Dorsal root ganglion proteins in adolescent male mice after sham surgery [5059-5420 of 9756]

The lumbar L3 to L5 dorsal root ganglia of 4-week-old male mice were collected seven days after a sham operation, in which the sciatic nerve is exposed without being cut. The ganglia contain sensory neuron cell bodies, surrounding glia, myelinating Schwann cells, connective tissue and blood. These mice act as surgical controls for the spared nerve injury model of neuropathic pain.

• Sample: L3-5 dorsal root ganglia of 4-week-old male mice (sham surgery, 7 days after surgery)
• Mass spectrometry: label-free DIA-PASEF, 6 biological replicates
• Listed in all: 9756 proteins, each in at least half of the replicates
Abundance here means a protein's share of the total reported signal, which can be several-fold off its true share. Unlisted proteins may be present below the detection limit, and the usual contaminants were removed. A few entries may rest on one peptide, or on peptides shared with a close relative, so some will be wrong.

| symbol | description | abundance (ppm) | found in |
| --- | --- | --- | --- |
| Hycc1 | Hyccin | 25 | 6/6 |
| Lama1 | Laminin subunit alpha-1 | 25 | 6/6 |
| Mbd2 | Methyl-CpG-binding domain protein 2 | 25 | 6/6 |
| Slc7a1 | High affinity cationic amino acid transporter 1 | 25 | 6/6 |
| Rmdn2 | Regulator of microtubule dynamics protein 2 | 25 | 6/6 |
| Mre11 | Double-strand break repair protein MRE11 | 25 | 6/6 |
| Mrpl28 | Large ribosomal subunit protein bL28m | 25 | 6/6 |
| Mtif2 | Translation initiation factor IF-2, mitochondrial | 25 | 6/6 |
| Ubac1 | Ubiquitin-associated domain-containing protein 1 | 25 | 6/6 |
| Fam120b | Constitutive coactivator of peroxisome proliferator-activated receptor gamma | 25 | 6/6 |
| Hmox1 | Heme oxygenase 1 | 25 | 6/6 |
| Mmd2 | Monocyte to macrophage differentiation factor 2 | 25 | 6/6 |
| Elovl7 | Very long chain fatty acid elongase 7 | 25 | 6/6 |
| Gga3 | ADP-ribosylation factor-binding protein GGA3 | 25 | 6/6 |
| Arid1b | AT-rich interactive domain-containing protein 1B | 25 | 6/6 |
| Samd9l | Sterile alpha motif domain-containing protein 9-like | 25 | 6/6 |
| Dcaf5 | DDB1- and CUL4-associated factor 5 | 25 | 6/6 |
| Dimt1 | Dimethyladenosine transferase | 25 | 6/6 |
| Wdr59 | GATOR2 complex protein WDR59 | 25 | 6/6 |
| Fhip2b | FHF complex subunit HOOK-interacting protein 2B | 25 | 6/6 |
| Farp2 | FERM, ARHGEF and pleckstrin domain-containing protein 2 | 25 | 6/6 |
| Irgm1 | Immunity-related GTPase family M protein 1 | 25 | 6/6 |
| Otud7a/Otud7b | OTU domain-containing protein 7A | 25 | 6/6 |
| Inpp5b | Type II inositol 1,4,5-trisphosphate 5-phosphatase | 25 | 6/6 |
| Mtrr | Methionine synthase reductase | 25 | 6/6 |
| Abhd2 | Monoacylglycerol lipase ABHD2 | 25 | 6/6 |
| Nlgn1/Nlgn2 | Neuroligin-1 | 25 | 6/6 |
| Enoph1 | Enolase-phosphatase E1 | 25 | 6/6 |
| Dgkd/Dgkh | Diacylglycerol kinase delta | 25 | 6/6 |
| Gsdme | Gasdermin-E | 25 | 6/6 |
| Pctp | Phosphatidylcholine transfer protein | 25 | 6/6 |
| Magee1 | Melanoma-associated antigen E1 | 25 | 6/6 |
| Vcam1 | Vascular cell adhesion protein 1 | 25 | 6/6 |
| Fbxl20 | F-box/LRR-repeat protein 20 | 25 | 6/6 |
| Tmem131 | Transmembrane protein 131 | 25 | 6/6 |
| Atg16l1 | Autophagy-related protein 16-1 | 25 | 6/6 |
| Retreg2 | Reticulophagy regulator 2 | 25 | 6/6 |
| Specc1 | Cytospin-B | 25 | 6/6 |
| Nipbl | Nipped-B-like protein | 25 | 6/6 |
| Tubgcp2 | Gamma-tubulin complex component 2 | 25 | 6/6 |
| Slc12a7 | Solute carrier family 12 member 7 | 25 | 6/6 |
| Npl | N-acetylneuraminate lyase | 25 | 6/6 |
| Dse | Dermatan-sulfate epimerase | 25 | 6/6 |
| Tspan3 | Tetraspanin-3 | 25 | 6/6 |
| Scaf4/Scaf8 | SR-related and CTD-associated factor 4 | 25 | 6/6 |
| Tmtc1 | Protein O-mannosyl-transferase TMTC1 | 25 | 6/6 |
| Ablim2 | Actin-binding LIM protein 2 | 25 | 6/6 |
| Ppt2 | Lysosomal thioesterase PPT2 | 25 | 6/6 |
| Pex16 | Peroxisomal membrane protein PEX16 | 25 | 6/6 |
| Mvb12a | Multivesicular body subunit 12A | 25 | 6/6 |
| Adgrg1 | Adhesion G-protein coupled receptor G1 | 25 | 6/6 |
| Rabggtb | Geranylgeranyl transferase type-2 subunit beta | 25 | 6/6 |
| Rassf2 | Ras association domain-containing protein 2 | 25 | 6/6 |
| Nkiras1 | NF-kappa-B inhibitor-interacting Ras-like protein 1 | 25 | 6/6 |
| Nr2f1/Nr2f2 | COUP transcription factor 1 | 25 | 6/6 |
| Ebpl | Emopamil-binding protein-like | 25 | 6/6 |
| Rnf157 | E3 ubiquitin ligase Rnf157 | 25 | 6/6 |
| Trp53i11 | Tumor protein p53-inducible protein 11 | 25 | 6/6 |
| Crabp2 | Cellular retinoic acid-binding protein 2 | 25 | 6/6 |
| Ppcs | Phosphopantothenate--cysteine ligase | 25 | 6/6 |
| Fpgs | Folylpolyglutamate synthase, mitochondrial | 25 | 6/6 |
| Acy3 | N-acyl-aromatic-L-amino acid amidohydrolase (carboxylate-forming) | 25 | 6/6 |
| Ndufaf5 | Arginine-hydroxylase NDUFAF5, mitochondrial | 25 | 6/6 |
| Camsap3 | Calmodulin-regulated spectrin-associated protein 3 | 25 | 6/6 |
| Tap2 | Antigen peptide transporter 2 | 25 | 6/6 |
| Cyp4x1 | Cytochrome P450 4X1 | 25 | 6/6 |
| Ephb4 | Ephrin type-B receptor 4 | 25 | 6/6 |
| Alg1 | Chitobiosyldiphosphodolichol beta-mannosyltransferase | 25 | 6/6 |
| Poglut2 | Protein O-glucosyltransferase 2 | 25 | 6/6 |
| Ang | Angiogenin | 25 | 6/6 |
| Ccm2 | Cerebral cavernous malformations protein 2 homolog | 25 | 6/6 |
| Mtres1 | Mitochondrial transcription rescue factor 1 | 25 | 6/6 |
| Ensa | Alpha-endosulfine | 25 | 6/6 |
| Rab9b | Ras-related protein Rab-9B | 25 | 6/6 |
| Camk1d | Calcium/calmodulin-dependent protein kinase type 1D | 25 | 6/6 |
| Rarres2 | Retinoic acid receptor responder protein 2 | 25 | 6/6 |
| Pbdc1 | Protein PBDC1 | 25 | 6/6 |
| Pdgfrb | Platelet-derived growth factor receptor beta | 24 | 6/6 |
| Lrrc55 | Leucine-rich repeat-containing protein 55 | 24 | 3/6 |
| Ldaf1 | Lipid droplet assembly factor 1 | 24 | 6/6 |
| Cldn5 | Claudin-5 | 24 | 6/6 |
| Cnot9 | CCR4-NOT transcription complex subunit 9 | 24 | 6/6 |
| Gprasp2 | G-protein coupled receptor-associated sorting protein 2 | 24 | 6/6 |
| Kif16b | Kinesin-like protein KIF16B | 24 | 6/6 |
| Mmp20 | Matrix metalloproteinase-20 | 24 | 6/6 |
| Zbtb8os | Protein archease | 24 | 6/6 |
| Atg101 | Autophagy-related protein 101 | 24 | 6/6 |
| Casp6 | Caspase-6 | 24 | 6/6 |
| Fbll1 | RNA 2'-O-methyltransferase FBLL1 | 24 | 6/6 |
| Dmxl1 | DmX-like protein 1 | 24 | 6/6 |
| Yipf5 | Protein YIPF5 | 24 | 6/6 |
| Hltf | Helicase-like transcription factor | 24 | 6/6 |
| Mtif3 | Translation initiation factor IF-3, mitochondrial | 24 | 6/6 |
| Cfdp1 | Craniofacial development protein 1 | 24 | 6/6 |
| Tle5 | TLE family member 5 | 24 | 6/6 |
| Rasa2 | Ras GTPase-activating protein 2 | 24 | 6/6 |
| Usp12/Usp46 | Ubiquitin carboxyl-terminal hydrolase 12 | 24 | 6/6 |
| Wtap | Pre-mRNA-splicing regulator WTAP | 24 | 6/6 |
| Lpgat1 | Acyl-CoA:lysophosphatidylglycerol acyltransferase 1 | 24 | 6/6 |
| Mcat | Malonyl-CoA-acyl carrier protein transacylase, mitochondrial | 24 | 6/6 |
| Tox/Tox4 | Thymocyte selection-associated high mobility group box protein TOX | 24 | 6/6 |
| Bnip3l | BCL2/adenovirus E1B 19 kDa protein-interacting protein 3-like | 24 | 6/6 |
| Utp18 | U3 small nucleolar RNA-associated protein 18 homolog | 24 | 6/6 |
| Sympk | Symplekin | 24 | 6/6 |
| Siae | Sialate O-acetylesterase | 24 | 6/6 |
| Ap4b1 | AP-4 complex subunit beta-1 | 24 | 6/6 |
| Insc | Protein inscuteable homolog | 24 | 6/6 |
| Bcar3 | Breast cancer anti-estrogen resistance protein 3 homolog | 24 | 6/6 |
| Fip1l1 | Pre-mRNA 3'-end-processing factor FIP1 | 24 | 6/6 |
| Nrip2 | Nuclear receptor-interacting protein 2 | 24 | 6/6 |
| Ankrd13d | Ankyrin repeat domain-containing protein 13D | 24 | 6/6 |
| Nop10 | H/ACA ribonucleoprotein complex subunit 3 | 24 | 6/6 |
| Mrps18b | Small ribosomal subunit protein mS40 | 24 | 6/6 |
| Dennd1a | DENN domain-containing protein 1A | 24 | 6/6 |
| Tmem143 | Transmembrane protein 143 | 24 | 6/6 |
| Hopx | Homeodomain-only protein | 24 | 6/6 |
| Gpsm1 | G-protein-signaling modulator 1 | 24 | 6/6 |
| Insr | Insulin receptor | 24 | 6/6 |
| Cpne4 | Copine-4 | 24 | 6/6 |
| Evl | Ena/VASP-like protein | 24 | 6/6 |
| Zfyve27 | Protrudin | 24 | 6/6 |
| Bst2 | Bone marrow stromal antigen 2 | 24 | 6/6 |
| Mrps24 | Small ribosomal subunit protein uS3m | 24 | 6/6 |
| Aqr | RNA helicase aquarius | 24 | 6/6 |
| Snupn | Snurportin-1 | 24 | 6/6 |
| Trex1 | Three-prime repair exonuclease 1 | 24 | 6/6 |
| Ago3 | Protein argonaute-3 | 24 | 6/6 |
| Tbpl1 | TATA box-binding protein-like 1 | 24 | 6/6 |
| Vezt | Vezatin | 24 | 6/6 |
| Arhgef2 | Rho guanine nucleotide exchange factor 2 | 24 | 6/6 |
| Fam136a | Protein FAM136A | 24 | 6/6 |
| Lyrm7 | Complex III assembly factor LYRM7 | 24 | 6/6 |
| Miga1 | Mitoguardin 1 | 24 | 6/6 |
| Arhgap21 | Rho GTPase-activating protein 21 | 24 | 6/6 |
| Fgr/Fyn | Tyrosine-protein kinase Fgr | 24 | 6/6 |
| Slc43a3 | Equilibrative nucleobase transporter 1 | 24 | 6/6 |
| Extl3 | Exostosin-like 3 | 24 | 6/6 |
| Msr1 | Macrophage scavenger receptor types I and II | 24 | 6/6 |
| Mgp | Matrix Gla protein | 24 | 6/6 |
| Arhgap12 | Rho GTPase-activating protein 12 | 24 | 6/6 |
| Tmem135 | Transmembrane protein 135 | 24 | 6/6 |
| Fcsk | L-fucose kinase | 24 | 6/6 |
| Znrd2 | Protein ZNRD2 | 24 | 6/6 |
| Col26a1 | Collagen alpha-1(XXVI) chain | 24 | 6/6 |
| Wdr81 | WD repeat-containing protein 81 | 24 | 6/6 |
| Tanc1 | Protein TANC1 | 24 | 6/6 |
| Wdtc1 | WD and tetratricopeptide repeats protein 1 | 24 | 6/6 |
| Lig3 | DNA ligase 3 | 24 | 6/6 |
| Slc41a3 | Solute carrier family 41 member 3 | 24 | 6/6 |
| Phf2 | Lysine-specific demethylase PHF2 | 24 | 6/6 |
| Pank4 | 4'-phosphopantetheine phosphatase | 24 | 6/6 |
| Commd5 | COMM domain-containing protein 5 | 24 | 6/6 |
| Usp34 | Ubiquitin carboxyl-terminal hydrolase 34 | 24 | 6/6 |
| Nup62 | Nuclear pore glycoprotein p62 | 24 | 6/6 |
| Tmem41b | Transmembrane protein 41B | 24 | 6/6 |
| Phldb2 | Pleckstrin homology-like domain family B member 2 | 24 | 6/6 |
| Ash2l | Set1/Ash2 histone methyltransferase complex subunit ASH2 | 24 | 6/6 |
| Tbc1d2b | TBC1 domain family member 2B | 24 | 6/6 |
| Josd2 | Josephin-2 | 24 | 6/6 |
| Inpp5j | Phosphatidylinositol 4,5-bisphosphate 5-phosphatase A | 24 | 6/6 |
| Gramd1a/Gramd1b | Protein Aster-A | 24 | 6/6 |
| Spag7 | Sperm-associated antigen 7 | 24 | 6/6 |
| Mtm1 | Myotubularin | 24 | 6/6 |
| Dlg3 | Disks large homolog 3 | 24 | 6/6 |
| Sgsm1 | Small G protein signaling modulator 1 | 24 | 6/6 |
| Bdnf | Neurotrophic factor BDNF precursor form | 24 | 5/6 |
| Rbm22 | Pre-mRNA-splicing factor RBM22 | 24 | 6/6 |
| Wasf3 | Actin-binding protein WASF3 | 24 | 6/6 |
| Custos | Protein CUSTOS | 24 | 6/6 |
| Ankra2 | Ankyrin repeat family A protein 2 | 24 | 3/6 |
| Galnt5 | Polypeptide N-acetylgalactosaminyltransferase 5 | 24 | 6/6 |
| Slc22a18 |  | 24 | 6/6 |
| Gspt2 | Eukaryotic peptide chain release factor GTP-binding subunit ERF3B | 24 | 6/6 |
| Hscb | Iron-sulfur cluster co-chaperone protein HscB | 24 | 6/6 |
| Tmem161a | Transmembrane protein 161A | 24 | 6/6 |
| Grid2 | Glutamate receptor ionotropic, delta-2 | 24 | 6/6 |
| Grb10 | Growth factor receptor-bound protein 10 | 24 | 6/6 |
| Surf6 | Surfeit locus protein 6 | 24 | 6/6 |
| Cadm2 | Cell adhesion molecule 2 | 24 | 6/6 |
| Wdr41 | WD repeat-containing protein 41 | 24 | 6/6 |
| Porcn | Protein-serine O-palmitoleoyltransferase porcupine | 24 | 6/6 |
| Fmnl3 | Formin-like protein 3 | 24 | 6/6 |
| Agt | Angiotensinogen | 24 | 6/6 |
| Ptprs | Receptor-type tyrosine-protein phosphatase S | 24 | 6/6 |
| Ntrk3 | NT-3 growth factor receptor | 24 | 6/6 |
| Inpp5e | Phosphatidylinositol polyphosphate 5-phosphatase type IV | 24 | 6/6 |
| Trmt1l | tRNA (guanine(27)-N(2))-dimethyltransferase | 24 | 6/6 |
| Paat | ATPase PAAT | 24 | 6/6 |
| Dyrk1a/Dyrk1b | Dual specificity tyrosine-phosphorylation-regulated kinase 1A | 23 | 6/6 |
| Fbxl16 | F-box/LRR-repeat protein 16 | 23 | 6/6 |
| Pfkfb1/Pfkfb2/Pfkfb4 | 6-phosphofructo-2-kinase/fructose-2,6-bisphosphatase 1 | 23 | 6/6 |
| Ppp1r8 | Nuclear inhibitor of protein phosphatase 1 | 23 | 6/6 |
| Arap2 | Arf-GAP with Rho-GAP domain, ANK repeat and PH domain-containing protein 2 | 23 | 6/6 |
| Cpsf2 | Cleavage and polyadenylation specificity factor subunit 2 | 23 | 6/6 |
| Diaph1 | Protein diaphanous homolog 1 | 23 | 6/6 |
| Guf1 | Translation factor Guf1, mitochondrial | 23 | 6/6 |
| Naprt | Nicotinate phosphoribosyltransferase | 23 | 6/6 |
| Tsc2 | Tuberin | 23 | 6/6 |
| Smyd5 | Protein-lysine N-trimethyltransferase SMYD5 | 23 | 6/6 |
| Rcsd1 | CapZ-interacting protein | 23 | 6/6 |
| Ttc21b | Tetratricopeptide repeat protein 21B | 23 | 6/6 |
| Xdh | Xanthine dehydrogenase/oxidase | 23 | 6/6 |
| Eml3 | Echinoderm microtubule-associated protein-like 3 | 23 | 6/6 |
| Sesn3 | Sestrin-3 | 23 | 6/6 |
| Rbm15 | RNA-binding protein 15 | 23 | 6/6 |
| Eny2 | Transcription and mRNA export factor ENY2 | 23 | 6/6 |
| Ccdc50 | Coiled-coil domain-containing protein 50 | 23 | 6/6 |
| Rdh5 | Retinol dehydrogenase 5 | 23 | 6/6 |
| Ppp4r3a | Serine/threonine-protein phosphatase 4 regulatory subunit 3A | 23 | 6/6 |
| Efr3b | Protein EFR3 homolog B | 23 | 6/6 |
| Chn1 | N-chimaerin | 23 | 6/6 |
| Frmpd4 | FERM and PDZ domain-containing protein 4 | 23 | 6/6 |
| Eral1 | GTPase Era, mitochondrial | 23 | 6/6 |
| Pak3 | Serine/threonine-protein kinase PAK 3 | 23 | 6/6 |
| Zc3hav1 | Zinc finger CCCH-type antiviral protein 1 | 23 | 6/6 |
| Plxnd1 | Plexin-D1 | 23 | 6/6 |
| Gla | Alpha-galactosidase A | 23 | 6/6 |
| Fgfr1op2 | FGFR1 oncogene partner 2 homolog | 23 | 6/6 |
| Nol4l | Nucleolar protein 4-like | 23 | 6/6 |
| Lrrc40 | Leucine-rich repeat-containing protein 40 | 23 | 6/6 |
| Frg1 | Protein FRG1 | 23 | 6/6 |
| Scn9a | Sodium channel protein type 9 subunit alpha | 23 | 6/6 |
| Sfr1 | Swi5-dependent recombination DNA repair protein 1 homolog | 23 | 6/6 |
| Peak1 | Inactive tyrosine-protein kinase PEAK1 | 23 | 6/6 |
| Fan1 | Fanconi-associated nuclease 1 | 23 | 5/6 |
| Ero1b | ERO1-like protein beta | 23 | 6/6 |
| Tnip1 | TNFAIP3-interacting protein 1 | 23 | 6/6 |
| Mcf2l | Guanine nucleotide exchange factor DBS | 23 | 6/6 |
| Dipk1b | Divergent protein kinase domain 1B | 23 | 6/6 |
| Heatr3 | HEAT repeat-containing protein 3 | 23 | 6/6 |
| Slc20a2 | Sodium-dependent phosphate transporter 2 | 23 | 6/6 |
| Atxn7l3b | Ataxin-7-like protein 3B | 23 | 6/6 |
| Tpk1 | Thiamine pyrophosphokinase 1 | 23 | 6/6 |
| Bnip3 | BCL2/adenovirus E1B 19 kDa protein-interacting protein 3 | 23 | 6/6 |
| Ppp4r1 | Serine/threonine-protein phosphatase 4 regulatory subunit 1 | 23 | 6/6 |
| Tfcp2 | Alpha-globin transcription factor CP2 | 23 | 6/6 |
| Mphosph10 | U3 small nucleolar ribonucleoprotein protein MPP10 | 23 | 6/6 |
| Tmem175 | Endosomal/lysosomal proton channel TMEM175 | 23 | 6/6 |
| Shc1 | SHC-transforming protein 1 | 23 | 6/6 |
| Tfb1m | Dimethyladenosine transferase 1, mitochondrial | 23 | 6/6 |
| Chchd4 | Mitochondrial intermembrane space import and assembly protein 40 | 23 | 6/6 |
| Cnksr2 | Connector enhancer of kinase suppressor of ras 2 | 23 | 6/6 |
| Tmem119 | Transmembrane protein 119 | 23 | 6/6 |
| Rbsn | Rabenosyn-5 | 23 | 6/6 |
| Naa30 | N-alpha-acetyltransferase 30 | 23 | 6/6 |
| Ebag9 | Receptor-binding cancer antigen expressed on SiSo cells | 23 | 6/6 |
| Dhfr | Dihydrofolate reductase | 23 | 6/6 |
| Gpsm2 | G-protein-signaling modulator 2 | 23 | 6/6 |
| Mfsd1 | Lysosomal dipeptide transporter MFSD1 | 23 | 5/6 |
| Kcns1 | Delayed-rectifier potassium channel regulatory subunit KCNS1 | 23 | 6/6 |
| Ggact | Gamma-glutamylaminecyclotransferase | 23 | 6/6 |
| Ttbk2 | Tau-tubulin kinase 2 | 23 | 6/6 |
| Srek1 | Splicing regulatory glutamine/lysine-rich protein 1 | 23 | 6/6 |
| Tmed8 | Protein TMED8 | 23 | 6/6 |
| Tor2a |  | 23 | 6/6 |
| Angel1 | Protein angel homolog 1 | 23 | 6/6 |
| Stat5b | Signal transducer and activator of transcription 5B | 23 | 6/6 |
| Bltp3b | Bridge-like lipid transfer protein family member 3B | 23 | 6/6 |
| Npr2 | Atrial natriuretic peptide receptor 2 | 23 | 6/6 |
| Tsr1 | Pre-rRNA-processing protein TSR1 homolog | 23 | 6/6 |
| Stim2 | Stromal interaction molecule 2 | 23 | 6/6 |
| Slc6a13 | Sodium- and chloride-dependent GABA transporter 2 | 23 | 6/6 |
| Raf1 | RAF proto-oncogene serine/threonine-protein kinase | 23 | 6/6 |
| Mllt11 | Protein AF1q | 23 | 6/6 |
| Smpd1 | Sphingomyelin phosphodiesterase | 23 | 6/6 |
| Dusp22 | Dual specificity protein phosphatase 22 | 23 | 6/6 |
| Tbck | TBC domain-containing protein kinase-like protein | 23 | 6/6 |
| Clcn4 | H(+)/Cl(-) exchange transporter 4 | 23 | 6/6 |
| Erbb3 | Receptor tyrosine-protein kinase erbB-3 | 23 | 6/6 |
| Wdr45b | WD repeat domain phosphoinositide-interacting protein 3 | 23 | 6/6 |
| Glmn | Glomulin | 23 | 6/6 |
| Mta3 | Metastasis-associated protein MTA3 | 23 | 6/6 |
| Ddx20 | Probable ATP-dependent RNA helicase DDX20 | 23 | 6/6 |
| Lcn2 | Neutrophil gelatinase-associated lipocalin | 23 | 6/6 |
| Syap1 | Synapse-associated protein 1 | 23 | 6/6 |
| Srbd1 | S1 RNA-binding domain-containing protein 1 | 23 | 6/6 |
| Abca5 | Cholesterol transporter ABCA5 | 23 | 6/6 |
| Sv2c | Synaptic vesicle glycoprotein 2C | 23 | 6/6 |
| Gid8 | Glucose-induced degradation protein 8 homolog | 23 | 6/6 |
| Rnf146 | E3 ubiquitin-protein ligase RNF146 | 23 | 6/6 |
| Apob | Apolipoprotein B-100 | 23 | 6/6 |
| Rbm12b1/Rbm12b2 | RNA-binding protein 12B-A | 23 | 6/6 |
| Gbp6 | Guanylate-binding protein 6 | 23 | 6/6 |
| Slc2a6 | Solute carrier family 2, facilitated glucose transporter member 6 | 23 | 6/6 |
| Llph | Protein LLP homolog | 23 | 6/6 |
| Mrfap1 | MORF4 family-associated protein 1 | 23 | 6/6 |
| Cxadr | Coxsackievirus and adenovirus receptor homolog | 23 | 6/6 |
| Piezo2 | Piezo-type mechanosensitive ion channel component 2 | 23 | 6/6 |
| Atp6v0a2 | V-type proton ATPase 116 kDa subunit a 2 | 23 | 6/6 |
| Bahcc1 | BAH and coiled-coil domain-containing protein 1 | 23 | 5/6 |
| Atg9a | Autophagy-related protein 9A | 23 | 6/6 |
| Cyp2d10/Cyp2d11/Cyp2d26 | Cytochrome P450 2D10 | 23 | 6/6 |
| Cdc73 | Parafibromin | 23 | 6/6 |
| Ddhd2 | Triacylglycerol hydrolase DDHD2 | 23 | 6/6 |
| Clcn2 | Chloride channel protein 2 | 23 | 6/6 |
| Myh4 | Myosin-4 | 23 | 6/6 |
| Srebf2 | Sterol regulatory element-binding protein 2 | 23 | 6/6 |
| Cpn1 | Carboxypeptidase N catalytic chain | 23 | 6/6 |
| Fbxl8 | F-box/LRR-repeat protein 8 | 23 | 6/6 |
| Lrch3 | DISP complex protein LRCH3 | 23 | 6/6 |
| Rab11b | Ras-related protein Rab-11B | 23 | 6/6 |
| Ip6k1 | Inositol hexakisphosphate kinase 1 | 23 | 6/6 |
| Ppox | Protoporphyrinogen oxidase | 23 | 6/6 |
| Scai | Protein SCAI | 23 | 6/6 |
| Kdelr1/Kdelr2 | ER lumen protein-retaining receptor 1 | 23 | 6/6 |
| Lgi1 | Leucine-rich glioma-inactivated protein 1 | 23 | 6/6 |
| Crppa | D-ribitol-5-phosphate cytidylyltransferase | 23 | 6/6 |
| Plxnb3 | Plexin-B3 | 23 | 6/6 |
| Gucy1b1 | Guanylate cyclase soluble subunit beta-1 | 23 | 6/6 |
| Slc23a2 | Solute carrier family 23 member 2 | 23 | 6/6 |
| Mmrn2 | Multimerin-2 | 23 | 6/6 |
| Arhgap5 | Rho GTPase-activating protein 5 | 23 | 6/6 |
| IntS13 | Integrator complex subunit 13 | 23 | 6/6 |
| Epb41l5 | Band 4.1-like protein 5 | 23 | 6/6 |
| Rnf123 | E3 ubiquitin-protein ligase RNF123 | 23 | 6/6 |
| Ankrd49 | Ankyrin repeat domain-containing protein 49 | 23 | 6/6 |
| Cdkn2d | Cyclin-dependent kinase 4 inhibitor D | 23 | 6/6 |
| Cep131 | Centrosomal protein of 131 kDa | 23 | 6/6 |
| Grcc10 | Protein C10 | 23 | 6/6 |
| Mrpl54 | Large ribosomal subunit protein mL54 | 23 | 6/6 |
| Smndc1 | Survival of motor neuron-related-splicing factor 30 | 22 | 6/6 |
| D3Ertd751e | UPF0462 protein C4orf33 homolog | 22 | 6/6 |
| Tmem41a | Transmembrane protein 41A | 22 | 6/6 |
| Hcls1 | Hematopoietic lineage cell-specific protein | 22 | 6/6 |
| Ralbp1 | RalA-binding protein 1 | 22 | 6/6 |
| Fadd | FAS-associated death domain protein | 22 | 6/6 |
| Rbm4/Rbm4b | RNA-binding protein 4 | 22 | 6/6 |
| Bcl9 | B-cell CLL/lymphoma 9 protein | 22 | 4/6 |
| Wdr54 | WD repeat-containing protein 54 | 22 | 6/6 |
| Ache | Acetylcholinesterase | 22 | 6/6 |
| Nop2 | 28S rRNA (cytosine-C(5))-methyltransferase | 22 | 6/6 |
| Klhl11 | Kelch-like protein 11 | 22 | 6/6 |
| Rcan1 | Calcipressin-1 | 22 | 6/6 |
| Slc35a1 | CMP-sialic acid transporter | 22 | 6/6 |
| Cdk11b | Cyclin-dependent kinase 11B | 22 | 6/6 |
| Pex11g | Peroxisomal membrane protein 11C | 22 | 6/6 |
| Bltp1 | Bridge-like lipid transfer protein family member 1 | 22 | 6/6 |
| Clec3b | Tetranectin | 22 | 6/6 |
| Fzd2/Fzd7 | Frizzled-2 | 22 | 6/6 |
| Tspan31 | Tetraspanin-31 | 22 | 6/6 |
| Rbm5 | RNA-binding protein 5 | 22 | 6/6 |
| Bnip2 | BCL2/adenovirus E1B 19 kDa protein-interacting protein 2 | 22 | 6/6 |
| Phf14 | PHD finger protein 14 | 22 | 6/6 |
| Phka1 | Phosphorylase b kinase regulatory subunit alpha, skeletal muscle isoform | 22 | 6/6 |
| C1galt1 | Glycoprotein-N-acetylgalactosamine 3-beta-galactosyltransferase 1 | 22 | 6/6 |
| Ints6 | Integrator complex subunit 6 | 22 | 6/6 |
| Jmy | Junction-mediating and -regulatory protein | 22 | 6/6 |
| Stac | SH3 and cysteine-rich domain-containing protein | 22 | 6/6 |
| Ggcx | Vitamin K-dependent gamma-carboxylase | 22 | 6/6 |
| Slc27a3 | Long-chain fatty acid transport protein 3 | 22 | 6/6 |
| Rwdd4 | RWD domain-containing protein 4 | 22 | 6/6 |
| Myl11 | Myosin regulatory light chain 11 | 22 | 6/6 |
| Spata13 | Spermatogenesis-associated protein 13 | 22 | 6/6 |
| Nfkb2 | Nuclear factor NF-kappa-B p100 subunit | 22 | 6/6 |
| Klhl7 | Kelch-like protein 7 | 22 | 6/6 |
| Kif17/Kif3a | Kinesin-like protein KIF17 | 22 | 6/6 |
| Marveld1 | MARVEL domain-containing protein 1 | 22 | 6/6 |
| Ankrd44 | Serine/threonine-protein phosphatase 6 regulatory ankyrin repeat subunit B | 22 | 6/6 |
| Spns1 | Protein spinster homolog 1 | 22 | 6/6 |
| Urm1 | Ubiquitin-related modifier 1 | 22 | 6/6 |
| Hdac4 | Histone deacetylase 4 | 22 | 6/6 |
| Derl1 | Derlin-1 | 22 | 6/6 |